== MAVS N-terminal proteoform anti-FLAG pull-down versus eDHFR control in human HEK293T cells ==

An N-terminally truncated proteoform of MAVS, the mitochondrial antiviral signalling adaptor, was expressed with a FLAG tag in human HEK293T cells and isolated from lysates with anti-FLAG antibody. The comparison is with a FLAG-tagged bacterial eDHFR control. Such proteoforms arise from the same gene when translation starts at a downstream codon. Because the shorter form lacks part of the N-terminus of full-length MAVS, it may keep or lose some of the canonical protein's partners.

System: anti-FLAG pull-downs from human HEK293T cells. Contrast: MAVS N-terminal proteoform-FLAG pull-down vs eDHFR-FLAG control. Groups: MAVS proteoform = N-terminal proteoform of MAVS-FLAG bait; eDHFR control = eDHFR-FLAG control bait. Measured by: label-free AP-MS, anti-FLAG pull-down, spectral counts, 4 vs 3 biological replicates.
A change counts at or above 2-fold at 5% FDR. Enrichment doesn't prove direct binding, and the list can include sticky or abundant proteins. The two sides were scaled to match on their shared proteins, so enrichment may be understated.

Of 2160 proteins compared, 1 was enriched.

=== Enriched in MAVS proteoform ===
• MAVS, Mitochondrial antiviral-signaling protein	42-fold, 4/4 agree

The bait itself was the single protein significantly enriched over the control. Partners may still co-purify below this threshold.